# CCR4-1, Carbon catabolite repressor protein 4 homolog 1 in Arabidopsis thaliana

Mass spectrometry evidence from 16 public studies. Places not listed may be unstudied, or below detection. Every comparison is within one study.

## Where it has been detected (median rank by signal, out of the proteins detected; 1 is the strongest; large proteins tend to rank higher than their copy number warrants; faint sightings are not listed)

• seed; #2200 of 7800 (1 study)
• cultured cells; #2200 of 5100 (2 studies, 1900 to 2500)
• cell suspension culture; #2400 of 4800 (1 study)
• seedling; #2700 of 6200 (4 studies, 2200 to 3800)
• leaf; #2400 of 4300 (1 study)
• mature pollen; #2300 of 3700 (1 study)
• whole plant; #3400 of 7700 (2 studies, 2000 to 4800)

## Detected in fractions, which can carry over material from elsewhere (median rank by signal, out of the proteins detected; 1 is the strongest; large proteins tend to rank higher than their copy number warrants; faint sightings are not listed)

• cell suspension culture, soluble fraction; #1200 of 6000 (1 study)

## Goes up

• phosphate vs phosphate-starved, in Arabidopsis thaliana suspension cell cultures: 1.7-fold (n=4)
• pNHP1 line vs wild type, in leaves of 28-day-old Arabidopsis thaliana plants: 2.3-fold (n=3)
• pNHP2 line vs wild type, in leaves of 28-day-old Arabidopsis thaliana plants: 2.1-fold (n=3)
• imbibed (48 h) vs freshly harvested seeds, polysomal fraction, in seeds of Arabidopsis thaliana accession Col-0: 3.2-fold (n=3)
• 72 h white light vs 0 h (etiolated), in whole seedlings of Arabidopsis thaliana Col-0 grown 3 days in the dark: 1.6-fold (n=3)
• 96 h white light vs 0 h (etiolated), in whole seedlings of Arabidopsis thaliana Col-0 grown 3 days in the dark: 1.9-fold (n=3)

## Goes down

• Cvi-0 vs Col-0, imbibed seeds, monosomal fraction, in seeds of Arabidopsis thaliana accession Cvi-0 vs seeds of Arabidopsis thaliana accession Col-0: 2.5-fold (n=3)
• carbon starvation vs control with carbon, in Arabidopsis thaliana Col-0 plants: 2.2-fold (n=4)
• nitrogen starvation vs control with nitrogen, in Arabidopsis thaliana Col-0 plants: 2.2-fold (n=4)
• carbon starvation vs control with carbon, in atg5 knockout, in Arabidopsis thaliana plants: 2.8-fold (n=4)
• carbon starvation vs control with carbon, in atg7 knockout, in Arabidopsis thaliana plants: 2.8-fold (n=4)
• carbon starvation vs control with carbon, in atg8 nine-gene mutant, in Arabidopsis thaliana plants: 2.4-fold (n=4)